# LOC100780764, Epimerase domain-containing protein in Glycine max

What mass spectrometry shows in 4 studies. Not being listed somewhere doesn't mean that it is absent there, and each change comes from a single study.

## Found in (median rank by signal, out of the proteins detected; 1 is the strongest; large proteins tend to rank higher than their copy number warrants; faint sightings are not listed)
  leaf (Glycine max with Tetranychus urticae)  rank 290 of 840 (1 study)
  leaf  rank 1000 of 4000 (2 studies, 290 to 1700)
  radicle  rank 1100 of 3100 (1 study)
  root  rank 1700 of 5500 (1 study)